# Cupriavidus necator Hydrolase (H16_B1920)

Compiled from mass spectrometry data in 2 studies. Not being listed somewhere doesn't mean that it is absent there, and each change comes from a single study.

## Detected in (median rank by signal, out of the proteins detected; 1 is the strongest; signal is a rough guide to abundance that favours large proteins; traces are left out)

- cultured cells: no. 580 of 4100 (1 study)

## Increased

- 5% CO2 vs 0.05% CO2 [Cupriavidus necator H16 strain 2071 autotrophic cultures]: quantified only in 2071 5% CO2 (n=3)

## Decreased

- dilution rate 0.25 per h vs 0.05 per h, both fructose-limited [Cupriavidus necator H16 cells from substrate-limited chemostats]: 6-fold (n=4)
- dilution rate 0.25 per h vs 0.05 per h, both formate-limited [Cupriavidus necator H16 cells from substrate-limited chemostats]: 4.8-fold (n=4)